## SF3B3 (Splicing factor 3b subunit 3) in Chlorocebus sabaeus [A0A0D9QWH4]

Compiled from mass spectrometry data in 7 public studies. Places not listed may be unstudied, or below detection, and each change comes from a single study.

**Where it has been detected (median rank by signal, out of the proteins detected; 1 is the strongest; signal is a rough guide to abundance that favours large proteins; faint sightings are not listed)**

• COS-7 cells — no. 510 of 7900 (1 study)
• Vero E6 cells (Chlorocebus sabaeus with Severe acute respiratory syndrome coronavirus 2) — no. 330 of 2900 (6 studies, 130 to 1200)
• Vero E6 cells — no. 1300 of 5100 (2 studies, 700 to 1900)